**RRM domain-containing protein (CTHT_0055850), Chaetomium thermophilum [G0SC42]**

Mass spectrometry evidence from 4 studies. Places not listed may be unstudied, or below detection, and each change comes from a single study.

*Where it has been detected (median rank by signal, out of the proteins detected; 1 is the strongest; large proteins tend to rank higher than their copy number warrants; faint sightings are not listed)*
- mycelium  #620 of 3700 (1 study)
- cultured cells  #750 of 5000 (1 study)

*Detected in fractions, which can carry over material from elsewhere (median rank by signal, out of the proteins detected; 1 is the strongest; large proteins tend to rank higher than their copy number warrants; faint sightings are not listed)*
- cultured cells, high-molecular-weight SEC fractions  #440 of 3000 (1 study)

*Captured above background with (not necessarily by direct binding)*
- ribosome-pellet fraction of anti-FLAG pull-downs from Chaetomium thermophilum membranes; SND3-TwinStrep/CCDC47-FLAG pull-down vs wild-type control pull-down, both in the ribosome-pellet fraction: quantified only in SND3/CCDC47 pellet (n=4)